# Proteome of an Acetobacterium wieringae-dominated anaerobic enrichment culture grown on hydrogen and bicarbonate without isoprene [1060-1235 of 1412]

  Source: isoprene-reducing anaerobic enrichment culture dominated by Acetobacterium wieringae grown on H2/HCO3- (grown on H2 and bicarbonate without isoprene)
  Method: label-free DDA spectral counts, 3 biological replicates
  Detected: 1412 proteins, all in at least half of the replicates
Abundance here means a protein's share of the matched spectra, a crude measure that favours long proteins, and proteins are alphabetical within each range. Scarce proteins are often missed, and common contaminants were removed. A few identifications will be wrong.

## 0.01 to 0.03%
  aceF (Acetyltransferase component of pyruvate dehydrogenase complex) [A0ABV9GT71] from Comamonas nitrativorans
  ACFO3A_00015 (Aspartokinase) [A0ABV9GST7] from Comamonas nitrativorans
  ACFO3A_00180 (HU family DNA-binding protein) [A0ABV9GSZ4] from Comamonas nitrativorans
  ACFO3A_01285 (Meso-diaminopimelate D-dehydrogenase) [A0ABV9GVF2] from Comamonas nitrativorans
  ACFO3A_01600 (Uncharacterized protein) [A0ABV9GUU0] from Comamonas nitrativorans
  ACFO3A_01895 (histidine kinase) [A0ABV9GSE8] from Comamonas nitrativorans
  ACFO3A_03385 (O-acetylhomoserine aminocarboxypropyltransferase/cysteine synthase family protein) [A0ABV9GUP4] from Comamonas nitrativorans
  ACFO3A_04715 (Carboxyl transferase domain-containing protein) [A0ABV9GTK2] from Comamonas nitrativorans
  ACFO3A_05845 (TonB-dependent receptor domain-containing protein) [A0ABV9GWV4] from Comamonas nitrativorans
  ACFO3A_07625 (Glutathione S-transferase N-terminal domain-containing protein) [A0ABV9GV94] from Comamonas nitrativorans
  ACFO3A_07675 (Chemotaxis protein) [A0ABV9GYU3] from Comamonas nitrativorans
  ACFO3A_09660 (Nitrate reductase subunit alpha) [A0ABV9GWC9] from Comamonas nitrativorans
  ACFO3A_13350 (FAD-dependent oxidoreductase) [A0ABV9H1Y6] from Comamonas nitrativorans
  ACFO3A_14645 (Aspartate ammonia-lyase) [A0ABV9H255] from Comamonas nitrativorans
  ACFO3A_15515 (MetQ/NlpA family ABC transporter substrate-binding protein) [A0ABV9H1C9] from Comamonas nitrativorans
  ACWI_00800 (MORN repeat protein) [A0A1F2PMB6] from Acetobacterium wieringae
  ACWI_01540 (SEC-C domain-containing protein) [A0A1F2PLG1] from Acetobacterium wieringae
  ACWI_03910 (ACT domain-containing protein) [A0A1F2PN24] from Acetobacterium wieringae
  ACWI_03950 (Cytochrome C551) [A0A1F2PMG8] from Acetobacterium wieringae
  ACWI_06100 (YbbR-like protein) [A0A1F2PM89] from Acetobacterium wieringae
  ACWI_06640 (Uncharacterized protein) [A0A1F2PMJ3] from Acetobacterium wieringae
  ACWI_07170 (Acid-resistance membrane protein) [A0A1F2PLK6] from Acetobacterium wieringae
  ACWI_08280 (Uncharacterized protein) [A0A1F2PK20] from Acetobacterium wieringae
  ACWI_11190 (ABC transporter permease) [A0A1F2PJ72] from Acetobacterium wieringae
  ACWI_13520 (Uncharacterized protein) [A0A1F2PJM8] from Acetobacterium wieringae
  ACWI_17520 (UPF0297 protein ACWI_17520) [A0A1F2PIN8] from Acetobacterium wieringae
  ACWI_18330 (TPM domain-containing protein) [A0A1F2PIS0] from Acetobacterium wieringae
  ACWI_21530 (Ribosomal processing cysteine protease Prp) [A0A1F2PHL4] from Acetobacterium wieringae
  ACWI_22000 (Uncharacterized protein) [A0A1F2PGF3] from Acetobacterium wieringae
  ACWI_32400 (Uncharacterized protein) [A0A1F2PET2] from Acetobacterium wieringae
  ACWI_35080 (NUDIX hydrolase) [A0A1F2PE45] from Acetobacterium wieringae
  ald2 (Alanine dehydrogenase) [A0A1F2PJZ7] from Acetobacterium wieringae
  argD_2 (Acetylornithine aminotransferase) [A0A1F2PIX2] from Acetobacterium wieringae
  argF (Ornithine carbamoyltransferase) [A0ABY6HJL8] from Acetobacterium wieringae
  argJ (Arginine biosynthesis bifunctional protein ArgJ) [A0A1F2PIW4] from Acetobacterium wieringae
  birA (Bifunctional ligase/repressor BirA) [A0A5D0WTA9] from Acetobacterium wieringae
  bzaD (B12 lower ligand biosynthesis radical SAM protein BzaD) [A0ABY6HB33] from Acetobacterium wieringae
  cinA_3 (Putative competence-damage inducible protein) [A0A1F2PDI3] from Acetobacterium wieringae
  clpA (ATP-dependent Clp protease ATP-binding subunit ClpA) [A0ABV9GXK6] from Comamonas nitrativorans
  cooS1_1 (Carbon monoxide dehydrogenase) [A0A1F2PE74] from Acetobacterium wieringae
  crtN (Dehydrosqualene desaturase) [A0A1F2PHK1] from Acetobacterium wieringae
  cymR_1 (HTH-type transcriptional regulator CymR) [A0A1F2PHD9] from Acetobacterium wieringae
  cymR_2 (HTH-type transcriptional regulator CymR) [A0A1F2PG70] from Acetobacterium wieringae
  dapB (4-hydroxy-tetrahydrodipicolinate reductase) [A0ABV9H1E5] from Comamonas nitrativorans
  dcd (dCTP deaminase, dUMP-forming) [A0A1F2PK28] from Acetobacterium wieringae
  dfx_3 (Desulfoferrodoxin) [A0A1F2PDL0] from Acetobacterium wieringae
  dxs_2 (1-deoxy-D-xylulose-5-phosphate synthase) [A0A1F2PKH3] from Acetobacterium wieringae
  ecfA2 (Energy-coupling factor transporter ATP-binding protein EcfA2) [A0A1F2PKG8] from Acetobacterium wieringae
  engB (Probable GTP-binding protein EngB) [A0A1F2PH86] from Acetobacterium wieringae
  fabF (3-oxoacyl-[acyl-carrier-protein] synthase 2) [A0ABV9GX94] from Comamonas nitrativorans
  feoB (Ferrous iron transport protein B) [A0ABY6HAG4] from Acetobacterium wieringae
  flgG (Flagellar basal-body rod protein FlgG) [A0ABV9GUZ5] from Comamonas nitrativorans
  ftsQ (Cell division protein FtsQ) [A0A1F2PII9] from Acetobacterium wieringae
  FXB42_00665 (HAMP domain-containing protein) [A0A5D0WVI5] from Acetobacterium wieringae
  FXB42_01080 (Lipoyl-binding domain-containing protein) [A0A5D0WWV6] from Acetobacterium wieringae
  FXB42_01140 (ABC transporter ATP-binding protein) [A0A5D0WVD2] from Acetobacterium wieringae
  FXB42_01145 (Uncharacterized protein) [A0A5D0WX87] from Acetobacterium wieringae
  FXB42_02780 (PASTA domain-containing protein) [A0A5D0WU53] from Acetobacterium wieringae
  FXB42_02860 (MurR/RpiR family transcriptional regulator) [A0A5D0WVN5] from Acetobacterium wieringae
  FXB42_03690 (Threonylcarbamoyl-AMP synthase) [A0A5D0WTG3] from Acetobacterium wieringae
  FXB42_07695 (DRTGG domain protein) [A0A5D0WN94] from Acetobacterium wieringae
  FXB42_08390 (UvrD-like helicase C-terminal domain-containing protein) [A0A5D0WPB3] from Acetobacterium wieringae
  FXB42_10230 (Uncharacterized protein) [A0A5D0WKL5] from Acetobacterium wieringae
  FXB42_11220 (DUF4352 domain-containing protein) [A0A5D0WJA4] from Acetobacterium wieringae
  FXB42_11590 (HlyD family efflux transporter periplasmic adaptor subunit) [A0A5D0WJE5] from Acetobacterium wieringae
  FXB42_13050 (PaaI family thioesterase) [A0A5D0WJ14] from Acetobacterium wieringae
  FXB42_13400 (Beta-lactamase family protein) [A0A5D0WJ77] from Acetobacterium wieringae
  FXB42_13625 (ABC transporter ATP-binding protein) [A0A5D0WIB7] from Acetobacterium wieringae
  FXB42_13800 (EAL domain-containing protein) [A0A5D0WII4] from Acetobacterium wieringae
  FXB42_13970 (Cation transporter) [A0A5D0WK75] from Acetobacterium wieringae
  FXB42_14020 (ribonuclease H) [A0A5D0WK85] from Acetobacterium wieringae
  FXB42_14125 (Dihydroxyacetone kinase subunit DhaK) [A0A5D0WIP3] from Acetobacterium wieringae
  FXB42_14180 (ABC-F family ATP-binding cassette domain-containing protein) [A0A5D0WJA6] from Acetobacterium wieringae
  FXB42_14680 (Cobalamin-binding protein) [A0A5D0WI39] from Acetobacterium wieringae
  FXB42_15590 (GGDEF domain-containing protein) [A0A5D0WHM0] from Acetobacterium wieringae
  FXB42_15650 (Flavodoxin) [A0A5D0WI40] from Acetobacterium wieringae
  FXB42_16575 (U32 family peptidase) [A0A5D0WH36] from Acetobacterium wieringae
  galE (UDP-glucose 4-epimerase) [A0A5D0WGZ0] from Acetobacterium wieringae
  gloA_2 (Aldoketomutase) [A0A1F2PE43] from Acetobacterium wieringae
  glpK_3 (ATP:glycerol 3-phosphotransferase) [A0A1F2PE23] from Acetobacterium wieringae
  gph (HAD family hydrolase) [A0A1F2PJ65] from Acetobacterium wieringae
  gyrB (DNA gyrase subunit B) [A0ABV9GTP9] from Comamonas nitrativorans
  hemB (Delta-aminolevulinic acid dehydratase) [A0A1F2PMU3] from Acetobacterium wieringae
  hemN (Coproporphyrinogen-III oxidase) [A0ABV9GYH9] from Comamonas nitrativorans
  hflX (GTPase HflX) [A0A5D0WIK1] from Acetobacterium wieringae
  hydA (4Fe-4S binding protein) [A0A1F2PKK7] from Acetobacterium wieringae
  I6G66_15325 (Phospho-2-dehydro-3-deoxyheptonate aldolase) [A0A7T2S983] from Delftia acidovorans
  I6G66_27745 (thioredoxin-dependent peroxiredoxin) [A0A080NRD4] from Delftia acidovorans
  iscU_1 (Iron-sulfur cluster assembly scaffold protein) [A0A1F2PHE5] from Acetobacterium wieringae
  leuB (3-isopropylmalate dehydrogenase) [A0ABV9GS67] from Comamonas nitrativorans
  LNN31_00145 (ABC transporter substrate-binding protein) [A0ABY6HED9] from Acetobacterium wieringae
  LNN31_00910 (Uncharacterized protein) [A0ABY6HGM1] from Acetobacterium wieringae
  LNN31_01360 (HD domain-containing protein) [A0ABY6HF29] from Acetobacterium wieringae
  LNN31_01695 (YDG domain-containing protein) [A0ABY6HF65] from Acetobacterium wieringae
  LNN31_01930 (MerR family transcriptional regulator) [A0ABY6HG09] from Acetobacterium wieringae
  LNN31_03110 (Alpha-ketoacid dehydrogenase subunit beta) [A0ABY6HG06] from Acetobacterium wieringae
  LNN31_03140 (NAD-dependent malic enzyme) [A0ABY6HFZ7] from Acetobacterium wieringae
  LNN31_03200 (CoA pyrophosphatase) [A0ABY6HIQ6] from Acetobacterium wieringae
  LNN31_03390 (DegV family protein) [A0ABY6HG07] from Acetobacterium wieringae
  LNN31_03920 (NAD(+)/NADH kinase) [A0ABY6HJI3] from Acetobacterium wieringae
  LNN31_04300 (Chromosome partition protein Smc) [A0ABY6HJC5] from Acetobacterium wieringae
  LNN31_06185 (Zinc ribbon domain-containing protein) [A0ABY6HKC4] from Acetobacterium wieringae
  LNN31_06435 (ArsA family ATPase) [A0ABY6HHP5] from Acetobacterium wieringae
  LNN31_06600 (Cupin domain-containing protein) [A0ABY6HKJ4] from Acetobacterium wieringae
  LNN31_06675 (S41 family peptidase) [A0ABY6HHU0] from Acetobacterium wieringae
  LNN31_07975 (NADH-quinone oxidoreductase subunit NuoF) [A0ABY6HIM0] from Acetobacterium wieringae
  LNN31_09515 (Malonyl CoA-acyl carrier protein transacylase) [A0ABY6H957] from Acetobacterium wieringae
  LNN31_09590 (Zinc ribbon domain-containing protein) [A0ABY6H984] from Acetobacterium wieringae
  LNN31_10095 (YgiQ family radical SAM protein) [A0ABY6HC43] from Acetobacterium wieringae
  LNN31_10950 (Cell wall-active antibiotics response protein) [A0ABY6H9Y8] from Acetobacterium wieringae
  LNN31_11000 (non-specific protein-tyrosine kinase) [A0ABY6HBI4] from Acetobacterium wieringae
  LNN31_11155 (Glycoside hydrolase family 55 protein) [A0ABY6HBL7] from Acetobacterium wieringae
  LNN31_11665 (Methionine gamma-lyase family protein) [A0ABY6HAB7] from Acetobacterium wieringae
  LNN31_12820 (Glycoside hydrolase family 25) [A0ABY6HB00] from Acetobacterium wieringae
  LNN31_13795 (Helix-turn-helix domain-containing protein) [A0ABY6HBM5] from Acetobacterium wieringae
  LNN31_14395 (S-ribosylhomocysteine lyase) [A0ABY6HEH2] from Acetobacterium wieringae
  LNN31_15135 (TIGR00300 family protein) [A0ABY6HC76] from Acetobacterium wieringae
  LNN31_15455 (SGNH/GDSL hydrolase family protein) [A0ABY6HCC6] from Acetobacterium wieringae
  LNN31_15500 (GGDEF domain-containing protein) [A0ABY6HCE1] from Acetobacterium wieringae
  LNN31_15850 (HD domain-containing protein) [A0ABY6HCJ9] from Acetobacterium wieringae
  LNN31_15990 (DnaD domain protein) [A0ABY6HFQ8] from Acetobacterium wieringae
  LNN31_16135 (Uroporphyrinogen decarboxylase) [A0ABY6HCZ4] from Acetobacterium wieringae
  LNN31_16335 (Uncharacterized protein) [A0ABY6HFL1] from Acetobacterium wieringae
  LNN31_16365 (Uncharacterized protein) [A0ABY6HFY8] from Acetobacterium wieringae
  LNN31_16535 (Chitobiase/beta-hexosaminidase C-terminal domain-containing protein) [A0ABY6HCY6] from Acetobacterium wieringae
  LNN31_16660 (Aldehyde ferredoxin oxidoreductase) [A0ABY6HFR6] from Acetobacterium wieringae
  LNN31_16900 (Nitroreductase family protein) [A0ABY6HD72] from Acetobacterium wieringae
  LNN31_17490 (Sensor domain-containing diguanylate cyclase) [A0ABY6HDX6] from Acetobacterium wieringae
  LNN31_17720 (Cytokinin riboside 5'-monophosphate phosphoribohydrolase) [A0ABY6HE14] from Acetobacterium wieringae
  LNN31_18260 (phospholipase D) [A0ABY6HE00] from Acetobacterium wieringae
  LNN31_18595 (LysR family transcriptional regulator) [A0ABY6HFT4] from Acetobacterium wieringae
  LNN31_18600 (DUF2000 domain-containing protein) [A0ABY6HE62] from Acetobacterium wieringae
  lpd_3 (Dihydrolipoyl dehydrogenase) [A0A1F2PHY1] from Acetobacterium wieringae
  mepM_6 (Murein DD-endopeptidase MepM) [A0A1F2PE33] from Acetobacterium wieringae
  metH_20 (Cobalamin-binding protein) [A0A1F2PDG5] from Acetobacterium wieringae
  metK (S-adenosylmethionine synthase) [A0AAJ2V888] from Delftia acidovorans
  miaA (tRNA dimethylallyltransferase) [A0ABY6HAT4] from Acetobacterium wieringae
  minD (Septum site-determining protein MinD) [A0ABV9GTJ1] from Comamonas nitrativorans
  modA (Molybdate ABC transporter substrate-binding protein) [A0A1F2PMD5] from Acetobacterium wieringae
  mog (MogA/MoaB family molybdenum cofactor biosynthesis protein) [A0A1F2PCE4] from Acetobacterium wieringae
  mprA_2 (Stage 0 sporulation protein A homolog) [A0A1F2PH64] from Acetobacterium wieringae
  mtgB (Methyltransferase) [A0A5D0WHW4] from Acetobacterium wieringae
  mtnA (Methylthioribose-1-phosphate isomerase) [A0ABY6HHC2] from Acetobacterium wieringae
  pabA_2 (Aminodeoxychorismate synthase component 2) [A0A1F2PIF4] from Acetobacterium wieringae
  pduA_2 (BMC domain-containing protein) [A0A1F2PEV8] from Acetobacterium wieringae
  pgk (Phosphoglycerate kinase) [A0ABV9GWM3] from Comamonas nitrativorans
  pglF_1 (Polysaccharide biosynthesis protein) [A0A1F2PNS2] from Acetobacterium wieringae
  phaC (Class I poly(R)-hydroxyalkanoic acid synthase) [A0ABV9GTF8] from Comamonas nitrativorans
  pheT (Phenylalanine--tRNA ligase beta subunit) [A0ABV9H1Z4] from Comamonas nitrativorans
  plsY (Glycerol-3-phosphate acyltransferase) [A0A1F2PG14] from Acetobacterium wieringae
  ppc (Phosphoenolpyruvate carboxylase) [A0ABV9H0F6] from Comamonas nitrativorans
  prs (Ribose-phosphate pyrophosphokinase) [A0ABV9GWB3] from Comamonas nitrativorans
  pyrF (Orotidine 5'-phosphate decarboxylase) [A0ABY6HI45] from Acetobacterium wieringae
  rex (Redox-sensing transcriptional repressor Rex) [A0A1F2PF28] from Acetobacterium wieringae
  rmlC (dTDP-4-dehydrorhamnose 3,5-epimerase) [A0A1F2PFJ5] from Acetobacterium wieringae
  rpiB_2 (Ribose-5-phosphate isomerase B) [A0A1F2PCF8] from Acetobacterium wieringae
  rplJ (Large ribosomal subunit protein uL10) [A0A080NT70] from Delftia acidovorans
  rpmB (Large ribosomal subunit protein bL28) [A0ABV9GS70] from Comamonas nitrativorans
  rpsN (Small ribosomal subunit protein uS14) [A0A080NJH4] from Delftia acidovorans
  rsxA (Ion-translocating oxidoreductase complex subunit A) [A0A5D0WVK0] from Acetobacterium wieringae
  rutE (Malonic semialdehyde reductase RutE) [A0A1F2PNS7] from Acetobacterium wieringae
  secA (Protein translocase subunit SecA) [A0ABV9GX11] from Comamonas nitrativorans
  sipT (Signal peptidase I) [A0A1F2PM05] from Acetobacterium wieringae
  speE (Polyamine aminopropyltransferase) [A0A5D0WJL5] from Acetobacterium wieringae
  sufC (ATP-binding cassette domain-containing protein) [A0A1F2PIZ4] from Acetobacterium wieringae
  sufC (Fe-S cluster assembly ATPase SufC) [A0ABV9GVF0] from Comamonas nitrativorans
  tagG (Transport permease protein) [A0A1F2PFP4] from Acetobacterium wieringae
  thiC_1 (Phosphomethylpyrimidine synthase) [A0A1F2PGK8] from Acetobacterium wieringae
  thrB (Homoserine kinase) [A0ABY6HF26] from Acetobacterium wieringae
  trmR (tRNA 5-hydroxyuridine methyltransferase) [A0ABY6HDQ9] from Acetobacterium wieringae
  trpB (Tryptophan synthase beta chain) [A0A286IVS5] from Delftia acidovorans
  tsaD_1 (N(6)-L-threonylcarbamoyladenine synthase) [A0A1F2PKK0] from Acetobacterium wieringae
  typA (Large ribosomal subunit assembly factor BipA) [A0ABV9GXV2] from Comamonas nitrativorans
  ydaF_4 (GNAT family N-acetyltransferase) [A0A1F2PFF7] from Acetobacterium wieringae
  yscN (Flagellar protein export ATPase FliI) [A0A1F2PK01] from Acetobacterium wieringae
  yycG_1 (histidine kinase) [A0A1F2PLX9] from Acetobacterium wieringae